Na(+)/H(+) antiporter subunit A1 (mnhA1) in Staphylococcus aureus

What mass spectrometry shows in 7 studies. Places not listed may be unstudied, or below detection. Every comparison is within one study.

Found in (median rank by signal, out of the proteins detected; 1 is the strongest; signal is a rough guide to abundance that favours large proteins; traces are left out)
cultured cells [no. 840 of 1500 (5 studies, 610 to 1200)]

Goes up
monensin-resistant mutant 2 vs susceptible parent strain, in Staphylococcus aureus USA300 JE2 strains grown in Mueller-Hinton broth: 2.4× (n=2)
monensin-resistant mutant 4 vs susceptible parent strain, in Staphylococcus aureus USA300 JE2 strains grown in Mueller-Hinton broth: 1.6× (n=2)
6 µM L15 (5 h) vs DMSO, in Staphylococcus aureus USA300 Lac (JE2) cells: 2× (n=4)
growth on bovine serum vs growth on BHI, in Staphylococcus aureus JE2 (MRSA) cultures grown on agar: 1.8× (n=5)

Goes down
16 h vs 3 h of growth, in cells of Staphylococcus aureus USA300 LAC grown in TSB: 1.6× (n=4)
growth in milk vs growth on bovine serum, in Staphylococcus aureus JE2 (MRSA) cultures grown on agar: 1.6× (n=5)